Human plasma lipids 4 hours after versus before a borage-oil meal

Volunteers ate a meal containing borage oil, which is rich in gamma-linolenic acid (GLA, 18:3n6), and their plasma 4 hours later was compared with their own fasting plasma from just before eating. Lipids were profiled by reversed-phase LC-MS in positive ionization mode. Meal-derived fat circulates as chylomicron triacylglycerol before being taken up by tissues.

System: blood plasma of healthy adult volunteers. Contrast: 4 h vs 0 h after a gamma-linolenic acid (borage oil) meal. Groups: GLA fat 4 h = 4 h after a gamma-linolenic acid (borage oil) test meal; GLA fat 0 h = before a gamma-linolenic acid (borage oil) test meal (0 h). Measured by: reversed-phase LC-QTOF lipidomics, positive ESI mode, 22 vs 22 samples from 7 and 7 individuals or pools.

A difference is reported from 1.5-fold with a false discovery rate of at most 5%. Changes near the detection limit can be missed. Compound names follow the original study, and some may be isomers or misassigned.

Of 251 compounds tested, 56 were higher and none lower in “GLA fat 4 h” than in “GLA fat 0 h”.

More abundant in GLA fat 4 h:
Metabolite,Fold
TG 54:9,69x
TG 48:5,37x
TG 54:8,26x
TG 42:2,26x
TG 48:4,22x
TG 48:6,19x
TG 60:4,17x
TG 58:4,15x
TG 42:3,13x
TG 46:3,11x
TG 60:3,11x
TG 62:4,10x
TG 60:6,9.8x
TG 58:3,9.8x
TG 60:5,9.7x
TG 54:7,9.4x
TG 52:6,9.2x
TG 46:2,8.7x
TG 50:6,8.2x
TG 44:2,8.1x
TG 58:5,7.8x
TG 42:1,7.3x
TG 50:5,6.7x
TG 48:3,6.5x
TG 46:4,6.3x
TG 62:3,6x
TG 58:2,5.7x
TG 56:2,5.5x
TG 46:5,5x
TG 56:10,4.6x
TG 64:3,4.4x
TG 44:1,4.4x
TG 56:3,4.4x
TG 56:9,4.1x
TG 46:1,4.1x
TG 44:0,4.1x
TG 54:6,4x
TG 60:2,4x
TG 52:5,3.9x
TG 56:4,3.5x
TG 42:0,3.4x
TG 56:1,3.4x
TG 40:1,3.4x
TG 40:0,3.1x
TG 58:6,3x
LPC 18:3,2.8x
TG 59:3,2.8x
DG 36:5,2.6x
TG 51:5,2.5x
TG 62:2,2.5x
TG 56:6,2.5x
TG 58:1,2.4x
DG 36:4,2.3x
PC 34:3,2x
TG 56:0,1.9x
LPE 18:2,1.6x

Triacylglycerols dominate the rises, with TG 54:9, consistent with three 18:3 chains, increasing the most, followed by TG 48:5 and TG 54:8. Polyunsaturated species with 18:3-containing compositions remain strongly raised at 4 hours. The 22 samples per group are repeated test days from only 7 individuals, not 22 independent people.